PE O-18:2_16:0

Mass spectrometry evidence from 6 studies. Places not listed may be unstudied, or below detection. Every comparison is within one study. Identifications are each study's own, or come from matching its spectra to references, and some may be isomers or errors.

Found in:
• whole body (Haemonchus contortus) | 1 study
• tongue (Homo sapiens) | 1 study
• liver (Mus musculus) | 1 study
• bone marrow myeloid cells (Mus musculus) | 1 study
• optic chiasm (Xenopus laevis) | 1 study
• optic tectum (Xenopus laevis) | 1 study

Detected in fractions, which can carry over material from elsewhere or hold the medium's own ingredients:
• skeletal muscle, mitochondria (Mus musculus) | 1 study